# Rattus norvegicus Commd5 (COMM domain-containing protein 5) [Q9ERR2]

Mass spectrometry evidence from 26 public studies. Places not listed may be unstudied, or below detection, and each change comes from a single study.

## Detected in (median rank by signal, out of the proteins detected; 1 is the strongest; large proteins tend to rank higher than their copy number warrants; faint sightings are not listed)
- PC12 cells | rank 1100 of 1900 (1 study)
- NR8383 cells | rank 2600 of 6000 (1 study)
- spinal cord | rank 2500 of 5500 (4 studies, 2000 to 4100)
- neurointermediate lobe of pituitary | rank 3000 of 7400 (2 studies, 2800 to 3200)
- hippocampus | rank 3200 of 8000 (3 studies, 2600 to 3900)
- liver | rank 2300 of 4100 (5 studies, 1800 to 2900)
- INS-1 832/13 cells | rank 2100 of 3200 (1 study)
- kidney | rank 3200 of 7300 (3 studies, 2900 to 4000)
- kidney tubules | rank 3300 of 5900 (1 study)
- cardiomyocytes | rank 2800 of 4000 (1 study)
- INS-1E cells | rank 4500 of 10000 (1 study)
- glomerulus | rank 3700 of 6200 (1 study)
- frontal cortex | rank 3800 of 6700 (1 study)
- lung | rank 4100 of 7600 (2 studies, 3400 to 4800)
- primitive heart tube | rank 4300 of 7100 (1 study)
- bone marrow mesenchymal stromal cells | rank 4400 of 7300 (1 study)
- heart primordium | rank 4400 of 7200 (1 study)

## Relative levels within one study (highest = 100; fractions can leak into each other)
- fractions of INS-1E cells: membranes 100, whole 53, cytoplasm 26, nucleus 19

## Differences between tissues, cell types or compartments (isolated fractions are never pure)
- cytoplasm vs total lysate — Rattus norvegicus INS-1E cells — 3.1x lower (n=3)
- nucleus vs total lysate — Rattus norvegicus INS-1E cells — 2.9x lower (n=3)